== synemin (XP_020954007.1) in Sus scrofa ==

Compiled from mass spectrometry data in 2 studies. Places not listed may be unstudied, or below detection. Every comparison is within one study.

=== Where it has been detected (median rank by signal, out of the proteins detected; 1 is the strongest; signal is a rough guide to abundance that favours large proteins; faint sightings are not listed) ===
- triceps brachii muscle; rank 150 of 950 (1 study)
- skeletal muscle; rank 200 of 1800 (2 studies, 170 to 240)
- biceps femoris muscle; rank 160 of 910 (1 study)
- skeletal muscle (thigh); rank 260 of 1700 (1 study)
- skeletal muscle (upper arm); rank 280 of 1600 (1 study)
- heart; rank 300 of 1300 (2 studies, 230 to 380)